## Mus musculus Tumor necrosis factor ligand superfamily member 9 (Tnfsf9)

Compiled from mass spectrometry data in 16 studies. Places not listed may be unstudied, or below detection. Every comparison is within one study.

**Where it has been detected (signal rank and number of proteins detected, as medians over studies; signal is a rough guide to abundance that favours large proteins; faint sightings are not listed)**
- C2C12 myotubes: no. 2000 of 3600 (1 study)
- MIN6 cells: no. 5600 of 8300 (1 study)

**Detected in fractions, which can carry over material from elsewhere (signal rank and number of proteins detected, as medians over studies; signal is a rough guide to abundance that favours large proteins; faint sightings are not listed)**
- M1 myeloid leukemia cells, cell surface: no. 63 of 800 (1 study)
- pancreatic cancer cells, culture medium: no. 820 of 2800 (1 study)

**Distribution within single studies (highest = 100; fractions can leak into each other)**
- fractions of 4T1 cells: motile vesicles 100, blebbisomes 19, small extracellular vesicles 17, large extracellular vesicles 9, down to 2800 g pellet 8

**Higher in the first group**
- membrane fraction of bone marrow cells from INR leukemic mice cultured ex vivo; methyl beta-cyclodextrin (24 h) vs vehicle: 1.6x (n=3)
- cytoplasmic fraction of bone marrow cells from INR leukemic mice co-cultured with bone marrow endothelial cells; Compound 27 Elovl1 inhibitor (5 days) vs vehicle: 3.4x (n=3)
- cultured Kras-driven mouse cancer cells (PMXS vector control line); 24 h starvation vs untreated: 1.3x (n=3)
- in vitro activated cytotoxic T lymphocytes from mouse, maintained in IL-2; 4.5 h anti-CD3 restimulation vs IL-2 only, wild type: 11x (n=4)
- cytotoxic CD8+ T cells (CTL) generated in culture from P14 TCR-transgenic mouse lymphocytes; TCR restimulation (4 h) vs unstimulated: 49x (n=3)
- mouse cytotoxic T lymphocytes (CD8+ effector T cells) expanded in culture; anti-CD3 restimulation (4.5 h) vs IL-2 maintained unstimulated, both untreated: 12x (n=4)
- Hoxb8-immortalized myeloid progenitors from C57BL/6 mice differentiated into macrophages in culture; CCDC134 knockout vs control sgRen: 1.6x (n=4)
- immortalized adult-derived mouse microglial (IMG) cells; LPS (24 h) vs untreated, in wild type cells: 1.9x (n=3)
- immortalized adult-derived mouse microglial (IMG) cells; LPS (24 h) vs untreated, in Kdm5b knockout cells: 2.1x (n=3)
- mouse embryonic fibroblast (MEF) cells; osmotic stress (sucrose 450 mosm/L, 24 h) vs control medium, both mock transfected: quantified only in mock osmotic (n=5)
- mouse embryonic fibroblast (MEF) cells; osmotic stress (sucrose 450 mosm/L, 24 h) vs control medium, both Bpgm knockdown: quantified only in siBPGM osmotic (n=5)
- MutuDC dendritic cell line from mouse; CpG vs mock: 36x (n=3)
- MutuDC dendritic cell line from mouse; bafilomycin A1 vs mock: 24x (n=3)

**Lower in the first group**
- secreted proteins in concentrated culture supernatant of mouse 9091 pancreatic cancer cells; trametinib plus nintedanib (3 days) vs untreated: 6.8x (n=3)
- secreted proteins in concentrated culture supernatant of mouse 9091 pancreatic cancer cells; trametinib plus nintedanib (7 days) vs untreated: 7.1x (n=3)
- in vitro activated cytotoxic T lymphocytes from mouse, maintained in IL-2; Usp30 knockout vs wild type, both restimulated with anti-CD3 for 4.5 h: 3.2x (n=4)
- in vitro activated cytotoxic T lymphocytes from mouse, maintained in IL-2; cycloheximide vs none, during 4.5 h anti-CD3 restimulation, wild type: 11x (n=4)
- in vitro activated cytotoxic T lymphocytes from mouse, maintained in IL-2; cycloheximide vs none, during 4.5 h anti-CD3 restimulation, Usp30 knockout: quantified only in KO TCR 4.5 h (n=4)
- mouse cytotoxic T lymphocytes (CD8+ effector T cells) expanded in culture; doxycycline (4.5 h) vs untreated, both restimulated with anti-CD3: 6.7x (n=4)
- in vitro-differentiated OT-I effector cytotoxic T lymphocytes from mouse splenocytes; actinomycin D vs DMSO in anti-CD3-stimulated cells (4 h): 5.6x (n=4)
- conditioned medium of cultured pancreatic cancer cells derived from KPCP mouse tumors; BB94 vs DMSO: 3.9x (n=3)

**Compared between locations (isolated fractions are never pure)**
- extracellular vesicles from mouse 4T1 breast cancer cells; MoVes vs small EVs: 6.7x higher (n=3)
- extracellular vesicles from mouse 4T1 breast cancer cells; MoVes vs large EVs: 8.8x higher (n=3)

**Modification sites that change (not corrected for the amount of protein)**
- Y58 phosphotyrosine (P41274): mouse NMuMG mammary epithelial cells stably expressing the indicated construct; Fgfr2 lacking exon 18 vs full-length Fgfr2: quantified only in Fgfr2-dE18 (n=3)